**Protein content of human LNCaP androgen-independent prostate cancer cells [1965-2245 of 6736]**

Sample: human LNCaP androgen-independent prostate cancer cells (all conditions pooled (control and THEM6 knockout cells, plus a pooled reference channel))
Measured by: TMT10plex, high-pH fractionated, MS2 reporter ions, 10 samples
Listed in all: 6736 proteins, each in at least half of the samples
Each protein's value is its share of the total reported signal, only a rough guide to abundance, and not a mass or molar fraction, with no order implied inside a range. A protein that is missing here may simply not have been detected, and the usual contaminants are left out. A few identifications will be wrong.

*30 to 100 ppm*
{"gene": "AAK1", "accession": "Q2M2I8", "protein": "AP2-associated protein kinase 1"}
{"gene": "AASDHPPT", "accession": "Q9NRN7", "protein": "L-aminoadipate-semialdehyde dehydrogenase-phosphopantetheinyl transferase"}
{"gene": "ABCB8", "accession": "Q9NUT2", "protein": "Mitochondrial potassium channel ATP-binding subunit"}
{"gene": "ACBD3", "accession": "Q9H3P7", "protein": "Golgi resident protein GCP60"}
{"gene": "ACOT7", "accession": "O00154", "protein": "Cytosolic acyl coenzyme A thioester hydrolase"}
{"gene": "ADAM10", "accession": "O14672", "protein": "Disintegrin and metalloproteinase domain-containing protein 10"}
{"gene": "ADSS2", "accession": "P30520", "protein": "Adenylosuccinate synthetase isozyme 2"}
{"gene": "AKAP8L", "accession": "Q9ULX6", "protein": "A-kinase anchor protein 8-like"}
{"gene": "ANKHD1", "accession": "Q8IWZ3", "protein": "Ankyrin repeat and KH domain-containing protein 1"}
{"gene": "ANLN", "accession": "Q9NQW6", "protein": "Anillin"}
{"gene": "ARFGAP2", "accession": "Q8N6H7", "protein": "ADP-ribosylation factor GTPase-activating protein 2"}
{"gene": "ARLN", "accession": "Q8WVX3", "protein": "Sarcoplasmic/endoplasmic reticulum calcium ATPase regulator ARLN"}
{"gene": "ARMC10", "accession": "Q8N2F6", "protein": "Armadillo repeat-containing protein 10"}
{"gene": "ARMT1", "accession": "Q9H993", "protein": "Damage-control phosphatase ARMT1"}
{"gene": "ARPIN", "accession": "Q7Z6K5", "protein": "Arpin"}
{"gene": "ATG3", "accession": "Q9NT62", "protein": "Ubiquitin-like-conjugating enzyme ATG3"}
{"gene": "ATP5PF", "accession": "P18859", "protein": "ATP synthase peripheral stalk subunit F6, mitochondrial"}
{"gene": "ATP6V1D", "accession": "Q9Y5K8", "protein": "V-type proton ATPase subunit D"}
{"gene": "BLTP3B", "accession": "A0JNW5", "protein": "Bridge-like lipid transfer protein family member 3B"}
{"gene": "BRAF", "accession": "P15056", "protein": "Serine/threonine-protein kinase B-raf"}
{"gene": "BUD13", "accession": "Q9BRD0", "protein": "BUD13 homolog"}
{"gene": "BYSL", "accession": "Q13895", "protein": "Bystin"}
{"gene": "CASK", "accession": "O14936", "protein": "Peripheral plasma membrane protein CASK"}
{"gene": "CBR1", "accession": "P16152", "protein": "Carbonyl reductase [NADPH] 1"}
{"gene": "CBX1", "accession": "P83916", "protein": "Chromobox protein homolog 1"}
{"gene": "CCDC22", "accession": "O60826", "protein": "Coiled-coil domain-containing protein 22"}
{"gene": "CCDC50", "accession": "Q8IVM0", "protein": "Coiled-coil domain-containing protein 50"}
{"gene": "CCDC51", "accession": "Q96ER9", "protein": "Mitochondrial potassium channel"}
{"gene": "CDC42BPB", "accession": "Q9Y5S2", "protein": "Serine/threonine-protein kinase MRCK beta"}
{"gene": "CEBPZ", "accession": "Q03701", "protein": "CCAAT/enhancer-binding protein zeta"}
{"gene": "CELF1", "accession": "Q92879", "protein": "CUGBP Elav-like family member 1"}
{"gene": "CENPF", "accession": "P49454", "protein": "Centromere protein F"}
{"gene": "CGGBP1", "accession": "Q9UFW8", "protein": "CGG triplet repeat-binding protein 1"}
{"gene": "CHP1", "accession": "Q99653", "protein": "Calcineurin B homologous protein 1"}
{"gene": "CHPT1", "accession": "Q8WUD6", "protein": "Cholinephosphotransferase 1"}
{"gene": "CHTOP", "accession": "Q9Y3Y2", "protein": "Chromatin target of PRMT1 protein"}
{"gene": "CMAS", "accession": "Q8NFW8", "protein": "N-acylneuraminate cytidylyltransferase"}
{"gene": "COBLL1", "accession": "Q53SF7", "protein": "Cordon-bleu protein-like 1"}
{"gene": "COPS5", "accession": "Q92905", "protein": "COP9 signalosome complex subunit 5"}
{"gene": "CPPED1", "accession": "Q9BRF8", "protein": "Serine/threonine-protein phosphatase CPPED1"}
{"gene": "CSNK1D", "accession": "P48730", "protein": "Casein kinase I isoform delta"}
{"gene": "CUL4A", "accession": "Q13619", "protein": "Cullin-4A"}
{"gene": "CUX1", "accession": "P39880", "protein": "Homeobox protein cut-like 1"}
{"gene": "CYP51A1", "accession": "Q16850", "protein": "Lanosterol 14-alpha demethylase"}
{"gene": "CZIB", "accession": "Q9NWV4", "protein": "CXXC motif containing zinc binding protein"}
{"gene": "DAP3", "accession": "P51398", "protein": "Small ribosomal subunit protein mS29"}
{"gene": "DCK", "accession": "P27707", "protein": "Deoxycytidine kinase"}
{"gene": "DCP1A", "accession": "Q9NPI6", "protein": "mRNA-decapping enzyme 1A"}
{"gene": "DCTN3", "accession": "O75935", "protein": "Dynactin subunit 3"}
{"gene": "DDX10", "accession": "Q13206", "protein": "Probable ATP-dependent RNA helicase DDX10"}
{"gene": "DDX56", "accession": "Q9NY93", "protein": "Probable ATP-dependent RNA helicase DDX56"}
{"gene": "DDX6", "accession": "P26196", "protein": "Probable ATP-dependent RNA helicase DDX6"}
{"gene": "DHCR24", "accession": "Q15392", "protein": "Delta(24)-sterol reductase"}
{"gene": "DMAP1", "accession": "Q9NPF5", "protein": "DNA methyltransferase 1-associated protein 1"}
{"gene": "DNAJB2", "accession": "P25686", "protein": "DnaJ homolog subfamily B member 2"}
{"gene": "DNAJC5", "accession": "Q9H3Z4", "protein": "DnaJ homolog subfamily C member 5"}
{"gene": "DNASE2", "accession": "O00115", "protein": "Deoxyribonuclease-2-alpha"}
{"gene": "DPP7", "accession": "Q9UHL4", "protein": "Dipeptidyl peptidase 2"}
{"gene": "DSN1", "accession": "Q9H410", "protein": "Kinetochore-associated protein DSN1 homolog"}
{"gene": "DTD1", "accession": "Q8TEA8", "protein": "D-aminoacyl-tRNA deacylase 1"}
{"gene": "EDC3", "accession": "Q96F86", "protein": "Enhancer of mRNA-decapping protein 3"}
{"gene": "EIF6", "accession": "P56537", "protein": "Eukaryotic translation initiation factor 6"}
{"gene": "ELOC", "accession": "Q15369", "protein": "Elongin-C"}
{"gene": "ENOPH1", "accession": "Q9UHY7", "protein": "Enolase-phosphatase E1"}
{"gene": "EP400", "accession": "Q96L91", "protein": "E1A-binding protein p400"}
{"gene": "EPB41", "accession": "P11171", "protein": "Protein 4.1"}
{"gene": "EPM2AIP1", "accession": "Q7L775", "protein": "EPM2A-interacting protein 1"}
{"gene": "EPN2", "accession": "O95208", "protein": "Epsin-2"}
{"gene": "ERAP1", "accession": "Q9NZ08", "protein": "Endoplasmic reticulum aminopeptidase 1"}
{"gene": "ERMP1", "accession": "Q7Z2K6", "protein": "Endoplasmic reticulum metallopeptidase 1"}
{"gene": "EXOSC9", "accession": "Q06265", "protein": "Exosome complex component RRP45"}
{"gene": "FAF1", "accession": "Q9UNN5", "protein": "FAS-associated factor 1"}
{"gene": "FAH", "accession": "P16930", "protein": "Fumarylacetoacetase"}
{"gene": "FAHD1", "accession": "Q6P587", "protein": "Oxaloacetate tautomerase FAHD1, mitochondrial"}
{"gene": "FAM114A1", "accession": "Q8IWE2", "protein": "Protein NOXP20"}
{"gene": "FAM114A2", "accession": "Q9NRY5", "protein": "Protein FAM114A2"}
{"gene": "FANCD2", "accession": "Q9BXW9", "protein": "Fanconi anemia group D2 protein"}
{"gene": "FARP2", "accession": "O94887", "protein": "FERM, ARHGEF and pleckstrin domain-containing protein 2"}
{"gene": "FIS1", "accession": "Q9Y3D6", "protein": "Mitochondrial fission 1 protein"}
{"gene": "FKBP15", "accession": "Q5T1M5", "protein": "FK506-binding protein 15"}
{"gene": "FKBP1A", "accession": "P62942", "protein": "Peptidyl-prolyl cis-trans isomerase FKBP1A"}
{"gene": "FTO", "accession": "Q9C0B1", "protein": "Alpha-ketoglutarate-dependent dioxygenase FTO"}
{"gene": "G3BP2", "accession": "Q9UN86", "protein": "Ras GTPase-activating protein-binding protein 2"}
{"gene": "GAA", "accession": "P10253", "protein": "Lysosomal alpha-glucosidase"}
{"gene": "GALE", "accession": "Q14376", "protein": "UDP-glucose 4-epimerase"}
{"gene": "GATB", "accession": "O75879", "protein": "Glutamyl-tRNA(Gln) amidotransferase subunit B, mitochondrial"}
{"gene": "GCC1", "accession": "Q96CN9", "protein": "GRIP and coiled-coil domain-containing protein 1"}
{"gene": "GGT1/GGT3P", "accession": "P19440", "protein": "Glutathione hydrolase 1 proenzyme"}
{"gene": "GLG1", "accession": "Q92896", "protein": "Golgi apparatus protein 1"}
{"gene": "GNB2", "accession": "P62879", "protein": "Guanine nucleotide-binding protein G(I)/G(S)/G(T) subunit beta-2"}
{"gene": "GNPDA1", "accession": "P46926", "protein": "Glucosamine-6-phosphate deaminase 1"}
{"gene": "GPT2", "accession": "Q8TD30", "protein": "Alanine aminotransferase 2"}
{"gene": "GRK2", "accession": "P25098", "protein": "Beta-adrenergic receptor kinase 1"}
{"gene": "GTF3C4", "accession": "Q9UKN8", "protein": "General transcription factor 3C polypeptide 4"}
{"gene": "GTPBP10", "accession": "A4D1E9", "protein": "GTP-binding protein 10"}
{"gene": "H2AC20", "accession": "Q16777", "protein": "Histone H2A type 2-C"}
{"gene": "HAT1", "accession": "O14929", "protein": "Histone acetyltransferase type B catalytic subunit"}
{"gene": "HIBADH", "accession": "P31937", "protein": "3-hydroxyisobutyrate dehydrogenase, mitochondrial"}
{"gene": "HK2", "accession": "P52789", "protein": "Hexokinase-2"}
{"gene": "HMGCL", "accession": "P35914", "protein": "Hydroxymethylglutaryl-CoA lyase, mitochondrial"}
{"gene": "HMOX2", "accession": "P30519", "protein": "Heme oxygenase 2"}
{"gene": "HSPA14", "accession": "Q0VDF9", "protein": "Heat shock 70 kDa protein 14"}
{"gene": "HTT", "accession": "P42858", "protein": "Huntingtin"}
{"gene": "IARS2", "accession": "Q9NSE4", "protein": "Isoleucine--tRNA ligase, mitochondrial"}
{"gene": "IKBIP", "accession": "Q70UQ0", "protein": "Inhibitor of nuclear factor kappa-B kinase-interacting protein"}
{"gene": "ILK", "accession": "Q13418", "protein": "Scaffold protein ILK"}
{"gene": "IMP4", "accession": "Q96G21", "protein": "U3 small nucleolar ribonucleoprotein protein IMP4"}
{"gene": "ITGB4", "accession": "P16144", "protein": "Integrin beta-4"}
{"gene": "ITPR1", "accession": "Q14643", "protein": "Inositol 1,4,5-trisphosphate-gated calcium channel ITPR1"}
{"gene": "LEO1", "accession": "Q8WVC0", "protein": "RNA polymerase-associated protein LEO1"}
{"gene": "LMTK2", "accession": "Q8IWU2", "protein": "Serine/threonine-protein kinase LMTK2"}
{"gene": "LPP", "accession": "Q93052", "protein": "Lipoma-preferred partner"}
{"gene": "LRRC57", "accession": "Q8N9N7", "protein": "Leucine-rich repeat-containing protein 57"}
{"gene": "LSM14A", "accession": "Q8ND56", "protein": "Protein LSM14 homolog A"}
{"gene": "LYPLA2", "accession": "O95372", "protein": "Acyl-protein thioesterase 2"}
{"gene": "MAN1B1", "accession": "Q9UKM7", "protein": "Endoplasmic reticulum mannosyl-oligosaccharide 1,2-alpha-mannosidase"}
{"gene": "MAP9", "accession": "Q49MG5", "protein": "Microtubule-associated protein 9"}
{"gene": "MBOAT7", "accession": "Q96N66", "protein": "Membrane-bound acylglycerophosphatidylinositol O-acyltransferase MBOAT7"}
{"gene": "MECR", "accession": "Q9BV79", "protein": "Enoyl-[acyl-carrier-protein] reductase, mitochondrial"}
{"gene": "MEPCE", "accession": "Q7L2J0", "protein": "7SK snRNA methylphosphate capping enzyme"}
{"gene": "METAP2", "accession": "P50579", "protein": "Methionine aminopeptidase 2"}
{"gene": "MMS19", "accession": "Q96T76", "protein": "MMS19 nucleotide excision repair protein homolog"}
{"gene": "MOB1A", "accession": "Q9H8S9", "protein": "MOB kinase activator 1A"}
{"gene": "MRPL13", "accession": "Q9BYD1", "protein": "Large ribosomal subunit protein uL13m"}
{"gene": "MRPL48", "accession": "Q96GC5", "protein": "Large ribosomal subunit protein mL48"}
{"gene": "MRPS18B", "accession": "Q9Y676", "protein": "Small ribosomal subunit protein mS40"}
{"gene": "MRPS30", "accession": "Q9NP92", "protein": "Large ribosomal subunit protein mL65"}
{"gene": "MRPS5", "accession": "P82675", "protein": "Small ribosomal subunit protein uS5m"}
{"gene": "MRPS6", "accession": "P82932", "protein": "Small ribosomal subunit protein bS6m"}
{"gene": "MRPS7", "accession": "Q9Y2R9", "protein": "Small ribosomal subunit protein uS7m"}
{"gene": "MTARC2", "accession": "Q969Z3", "protein": "Mitochondrial amidoxime reducing component 2"}
{"gene": "MTERF4", "accession": "Q7Z6M4", "protein": "Transcription termination factor 4, mitochondrial"}
{"gene": "MTHFD1L", "accession": "Q6UB35", "protein": "Monofunctional C1-tetrahydrofolate synthase, mitochondrial"}
{"gene": "MYO9B", "accession": "Q13459", "protein": "Unconventional myosin-IXb"}
{"gene": "NAGLU", "accession": "P54802", "protein": "Alpha-N-acetylglucosaminidase"}
{"gene": "NAPA", "accession": "P54920", "protein": "Alpha-soluble NSF attachment protein"}
{"gene": "NCEH1", "accession": "Q6PIU2", "protein": "Neutral cholesterol ester hydrolase 1"}
{"gene": "NCOA5", "accession": "Q9HCD5", "protein": "Nuclear receptor coactivator 5"}
{"gene": "NDC1", "accession": "Q9BTX1", "protein": "Nucleoporin NDC1"}
{"gene": "NDUFB4", "accession": "O95168", "protein": "NADH dehydrogenase [ubiquinone] 1 beta subcomplex subunit 4"}
{"gene": "NELFA", "accession": "Q9H3P2", "protein": "Negative elongation factor A"}
{"gene": "NELFE", "accession": "P18615", "protein": "Negative elongation factor E"}
{"gene": "NIFK", "accession": "Q9BYG3", "protein": "MKI67 FHA domain-interacting nucleolar phosphoprotein"}
{"gene": "NMRAL1", "accession": "Q9HBL8", "protein": "NmrA-like family domain-containing protein 1"}
{"gene": "NOL10", "accession": "Q9BSC4", "protein": "Nucleolar protein 10"}
{"gene": "NOL11", "accession": "Q9H8H0", "protein": "Nucleolar protein 11"}
{"gene": "NOP16", "accession": "Q9Y3C1", "protein": "Nucleolar protein 16"}
{"gene": "NSUN5", "accession": "Q96P11", "protein": "28S rRNA (cytosine-C(5))-methyltransferase"}
{"gene": "NUDCD1", "accession": "Q96RS6", "protein": "NudC domain-containing protein 1"}
{"gene": "NUDCD3", "accession": "Q8IVD9", "protein": "NudC domain-containing protein 3"}
{"gene": "NUDT19", "accession": "A8MXV4", "protein": "Acyl-coenzyme A diphosphatase NUDT19"}
{"gene": "NUP35", "accession": "Q8NFH5", "protein": "Nucleoporin NUP35"}
{"gene": "NUP62", "accession": "P37198", "protein": "Nuclear pore glycoprotein p62"}
{"gene": "OAS3", "accession": "Q9Y6K5", "protein": "2'-5'-oligoadenylate synthase 3"}
{"gene": "PABPC5", "accession": "Q96DU9", "protein": "Polyadenylate-binding protein 5"}
{"gene": "PACSIN3", "accession": "Q9UKS6", "protein": "Protein kinase C and casein kinase substrate in neurons protein 3"}
{"gene": "PAG1", "accession": "Q9NWQ8", "protein": "Phosphoprotein associated with glycosphingolipid-enriched microdomains 1"}
{"gene": "PAK1IP1", "accession": "Q9NWT1", "protein": "p21-activated protein kinase-interacting protein 1"}
{"gene": "PATJ", "accession": "Q8NI35", "protein": "InaD-like protein"}
{"gene": "PCCA", "accession": "P05165", "protein": "Propionyl-CoA carboxylase alpha chain, mitochondrial"}
{"gene": "PCYT2", "accession": "Q99447", "protein": "Ethanolamine-phosphate cytidylyltransferase"}
{"gene": "PDCL3", "accession": "Q9H2J4", "protein": "Phosducin-like protein 3"}
{"gene": "PDPK1/PDPK2P", "accession": "O15530", "protein": "3-phosphoinositide-dependent protein kinase 1"}
{"gene": "PDXK", "accession": "O00764", "protein": "Pyridoxal kinase"}
{"gene": "PELO", "accession": "Q9BRX2", "protein": "Protein pelota homolog"}
{"gene": "PEX14", "accession": "O75381", "protein": "Peroxisomal membrane protein PEX14"}
{"gene": "PFDN1", "accession": "O60925", "protein": "Prefoldin subunit 1"}
{"gene": "PFN2", "accession": "P35080", "protein": "Profilin-2"}
{"gene": "PHF5A", "accession": "Q7RTV0", "protein": "PHD finger-like domain-containing protein 5A"}
{"gene": "PHF6", "accession": "Q8IWS0", "protein": "PHD finger protein 6"}
{"gene": "PIN4", "accession": "Q9Y237", "protein": "Peptidyl-prolyl cis-trans isomerase NIMA-interacting 4"}
{"gene": "PIP4K2B", "accession": "P78356", "protein": "Phosphatidylinositol 5-phosphate 4-kinase type-2 beta"}
{"gene": "PLCG1", "accession": "P19174", "protein": "1-phosphatidylinositol 4,5-bisphosphate phosphodiesterase gamma-1"}
{"gene": "PLD3", "accession": "Q8IV08", "protein": "5'-3' exonuclease PLD3"}
{"gene": "PMM2", "accession": "O15305", "protein": "Phosphomannomutase 2"}
{"gene": "POLR1A", "accession": "O95602", "protein": "DNA-directed RNA polymerase I subunit RPA1"}
{"gene": "POLR1C", "accession": "O15160", "protein": "DNA-directed RNA polymerases I and III subunit RPAC1"}
{"gene": "POLR2C", "accession": "P19387", "protein": "DNA-directed RNA polymerase II subunit RPB3"}
{"gene": "POLR2E", "accession": "P19388", "protein": "DNA-directed RNA polymerases I, II, and III subunit RPABC1"}
{"gene": "PPFIA3", "accession": "O75145", "protein": "Liprin-alpha-3"}
{"gene": "PPHLN1", "accession": "Q8NEY8", "protein": "Periphilin-1"}
{"gene": "PPME1", "accession": "Q9Y570", "protein": "Protein phosphatase methylesterase 1"}
{"gene": "PPP1R9B", "accession": "Q96SB3", "protein": "Neurabin-2"}
{"gene": "PRIM1", "accession": "P49642", "protein": "DNA primase small subunit"}
{"gene": "PRKAA1", "accession": "Q13131", "protein": "5'-AMP-activated protein kinase catalytic subunit alpha-1"}
{"gene": "PRKAR2A", "accession": "P13861", "protein": "cAMP-dependent protein kinase type II-alpha regulatory subunit"}
{"gene": "PSMB2", "accession": "P49721", "protein": "Proteasome subunit beta type-2"}
{"gene": "PSMF1", "accession": "Q92530", "protein": "Proteasome inhibitor PI31 subunit"}
{"gene": "PTGR1", "accession": "Q14914", "protein": "Prostaglandin reductase 1"}
{"gene": "PUM3", "accession": "Q15397", "protein": "Pumilio homolog 3"}
{"gene": "QRSL1", "accession": "Q9H0R6", "protein": "Glutamyl-tRNA(Gln) amidotransferase subunit A, mitochondrial"}
{"gene": "RAB14", "accession": "P61106", "protein": "Ras-related protein Rab-14"}
{"gene": "RAB27B", "accession": "O00194", "protein": "Ras-related protein Rab-27B"}
{"gene": "RAB2B", "accession": "Q8WUD1", "protein": "Ras-related protein Rab-2B"}
{"gene": "RAD23A", "accession": "P54725", "protein": "UV excision repair protein RAD23 homolog A"}
{"gene": "RB1", "accession": "P06400", "protein": "Retinoblastoma-associated protein"}
{"gene": "RBBP5", "accession": "Q15291", "protein": "Retinoblastoma-binding protein 5"}
{"gene": "RELA", "accession": "Q04206", "protein": "Transcription factor p65"}
{"gene": "REPS1", "accession": "Q96D71", "protein": "RalBP1-associated Eps domain-containing protein 1"}
{"gene": "RPF2", "accession": "Q9H7B2", "protein": "Ribosome production factor 2 homolog"}
{"gene": "RPL7L1", "accession": "Q6DKI1", "protein": "Ribosomal protein uL30-like"}
{"gene": "RPRD1A", "accession": "Q96P16", "protein": "Regulation of nuclear pre-mRNA domain-containing protein 1A"}
{"gene": "RPRD1B", "accession": "Q9NQG5", "protein": "Regulation of nuclear pre-mRNA domain-containing protein 1B"}
{"gene": "RPS28", "accession": "P62857", "protein": "Small ribosomal subunit protein eS28"}
{"gene": "RPS6KA3", "accession": "P51812", "protein": "Ribosomal protein S6 kinase alpha-3"}
{"gene": "RUFY1", "accession": "Q96T51", "protein": "RUN and FYVE domain-containing protein 1"}
{"gene": "SAE1", "accession": "Q9UBE0", "protein": "SUMO-activating enzyme subunit 1"}
{"gene": "SAR1B", "accession": "Q9Y6B6", "protein": "Small COPII coat GTPase SAR1B"}
{"gene": "SBNO1", "accession": "A3KN83", "protein": "Protein strawberry notch homolog 1"}
{"gene": "SCYL2", "accession": "Q6P3W7", "protein": "SCY1-like protein 2"}
{"gene": "SEC11A", "accession": "P67812", "protein": "Signal peptidase complex catalytic subunit SEC11A"}
{"gene": "SEC24A", "accession": "O95486", "protein": "Protein transport protein Sec24A"}
{"gene": "SEMA3C", "accession": "Q99985", "protein": "Semaphorin-3C"}
{"gene": "SENP3", "accession": "Q9H4L4", "protein": "Sentrin-specific protease 3"}
{"gene": "SH2D4A", "accession": "Q9H788", "protein": "SH2 domain-containing protein 4A"}
{"gene": "SH3GLB1", "accession": "Q9Y371", "protein": "Endophilin-B1"}
{"gene": "SHROOM3", "accession": "Q8TF72", "protein": "Protein Shroom3"}
{"gene": "SIL1", "accession": "Q9H173", "protein": "Nucleotide exchange factor SIL1"}
{"gene": "SKIC3", "accession": "Q6PGP7", "protein": "Superkiller complex protein 3"}
{"gene": "SLC27A4", "accession": "Q6P1M0", "protein": "Long-chain fatty acid transport protein 4"}
{"gene": "SLC30A9", "accession": "Q6PML9", "protein": "Proton-coupled zinc antiporter SLC30A9, mitochondrial"}
{"gene": "SLC38A1", "accession": "Q9H2H9", "protein": "Sodium-coupled neutral amino acid symporter 1"}
{"gene": "SLC4A1AP", "accession": "Q9BWU0", "protein": "Kanadaptin"}
{"gene": "SLC4A2", "accession": "P04920", "protein": "Anion exchange protein 2"}
{"gene": "SMARCE1", "accession": "Q969G3", "protein": "SWI/SNF-related matrix-associated actin-dependent regulator of chromatin subfamily E member 1"}
{"gene": "SMN1", "accession": "Q16637", "protein": "Survival motor neuron protein"}
{"gene": "SNRPC", "accession": "P09234", "protein": "U1 small nuclear ribonucleoprotein C"}
{"gene": "SNTB2", "accession": "Q13425", "protein": "Beta-2-syntrophin"}
{"gene": "SPR", "accession": "P35270", "protein": "Sepiapterin reductase"}
{"gene": "SRBD1", "accession": "Q8N5C6", "protein": "S1 RNA-binding domain-containing protein 1"}
{"gene": "SRPK2", "accession": "P78362", "protein": "SRSF protein kinase 2"}
{"gene": "ST14", "accession": "Q9Y5Y6", "protein": "Suppressor of tumorigenicity 14 protein"}
{"gene": "STAU2", "accession": "Q9NUL3", "protein": "Double-stranded RNA-binding protein Staufen homolog 2"}
{"gene": "STK3", "accession": "Q13188", "protein": "Serine/threonine-protein kinase 3"}
{"gene": "STX12", "accession": "Q86Y82", "protein": "Syntaxin-12"}
{"gene": "STX3", "accession": "Q13277", "protein": "Syntaxin-3"}
{"gene": "STXBP3", "accession": "O00186", "protein": "Syntaxin-binding protein 3"}
{"gene": "TANC1", "accession": "Q9C0D5", "protein": "Protein TANC1"}
{"gene": "TATDN1", "accession": "Q6P1N9", "protein": "Deoxyribonuclease TATDN1"}
{"gene": "TBL3", "accession": "Q12788", "protein": "Transducin beta-like protein 3"}
{"gene": "TES", "accession": "Q9UGI8", "protein": "Testin"}
{"gene": "THNSL1", "accession": "Q8IYQ7", "protein": "Threonine synthase-like 1"}
{"gene": "TICAM2/TMED7", "accession": "Q86XR7", "protein": "TIR domain-containing adapter molecule 2"}
{"gene": "TMEM230", "accession": "Q96A57", "protein": "Transmembrane protein 230"}
{"gene": "TMF1", "accession": "P82094", "protein": "TATA element modulatory factor"}
{"gene": "TMX2", "accession": "Q9Y320", "protein": "Thioredoxin-related transmembrane protein 2"}
{"gene": "TOX4", "accession": "O94842", "protein": "TOX high mobility group box family member 4"}
{"gene": "TP53BP1", "accession": "Q12888", "protein": "TP53-binding protein 1"}
{"gene": "TRA2B", "accession": "P62995", "protein": "Transformer-2 protein homolog beta"}
{"gene": "TRMT10C", "accession": "Q7L0Y3", "protein": "tRNA methyltransferase 10 homolog C"}
{"gene": "TTC27", "accession": "Q6P3X3", "protein": "Tetratricopeptide repeat protein 27"}
{"gene": "TXNDC12", "accession": "O95881", "protein": "Thioredoxin domain-containing protein 12"}
{"gene": "UBAP2", "accession": "Q5T6F2", "protein": "Ubiquitin-associated protein 2"}
{"gene": "UBE2K", "accession": "P61086", "protein": "Ubiquitin-conjugating enzyme E2 K"}
{"gene": "UNG", "accession": "P13051", "protein": "Uracil-DNA glycosylase"}
{"gene": "UQCR10", "accession": "Q9UDW1", "protein": "Cytochrome b-c1 complex subunit 9"}
{"gene": "USP4", "accession": "Q13107", "protein": "Ubiquitin carboxyl-terminal hydrolase 4"}
{"gene": "UTP15", "accession": "Q8TED0", "protein": "U3 small nucleolar RNA-associated protein 15 homolog"}
{"gene": "UTP25", "accession": "Q68CQ4", "protein": "U3 small nucleolar RNA-associated protein 25 homolog"}
{"gene": "UTP3", "accession": "Q9NQZ2", "protein": "Something about silencing protein 10"}
{"gene": "VAT1", "accession": "Q99536", "protein": "Synaptic vesicle membrane protein VAT-1 homolog"}
{"gene": "VAV2", "accession": "P52735", "protein": "Guanine nucleotide exchange factor VAV2"}
{"gene": "VCPIP1", "accession": "Q96JH7", "protein": "Deubiquitinating protein VCPIP1"}
{"gene": "VPS16", "accession": "Q9H269", "protein": "Vacuolar protein sorting-associated protein 16 homolog"}
{"gene": "VPS26A", "accession": "O75436", "protein": "Vacuolar protein sorting-associated protein 26A"}
{"gene": "VPS29", "accession": "Q9UBQ0", "protein": "Vacuolar protein sorting-associated protein 29"}
{"gene": "VPS33B", "accession": "Q9H267", "protein": "Vacuolar protein sorting-associated protein 33B"}
{"gene": "VPS35L", "accession": "Q7Z3J2", "protein": "VPS35 endosomal protein-sorting factor-like"}
{"gene": "VPS4B", "accession": "O75351", "protein": "Vacuolar protein sorting-associated protein 4B"}
{"gene": "WARS2", "accession": "Q9UGM6", "protein": "Tryptophan--tRNA ligase, mitochondrial"}
{"gene": "WBP2", "accession": "Q969T9", "protein": "WW domain-binding protein 2"}
{"gene": "WDR3", "accession": "Q9UNX4", "protein": "WD repeat-containing protein 3"}
{"gene": "WDR33", "accession": "Q9C0J8", "protein": "pre-mRNA 3' end processing protein WDR33"}
{"gene": "XRCC1", "accession": "P18887", "protein": "DNA repair protein XRCC1"}
{"gene": "XRN1", "accession": "Q8IZH2", "protein": "5'-3' exoribonuclease 1"}
{"gene": "YARS2", "accession": "Q9Y2Z4", "protein": "Tyrosine--tRNA ligase, mitochondrial"}
{"gene": "YWHAH", "accession": "Q04917", "protein": "14-3-3 protein eta"}
{"gene": "ZDHHC20", "accession": "Q5W0Z9", "protein": "Palmitoyltransferase ZDHHC20"}
{"gene": "ZFYVE19", "accession": "Q96K21", "protein": "Abscission/NoCut checkpoint regulator"}
{"gene": "ZNF462", "accession": "Q96JM2", "protein": "Zinc finger protein 462"}
{"gene": "ZNF622", "accession": "Q969S3", "protein": "Cytoplasmic 60S subunit biogenesis factor ZNF622"}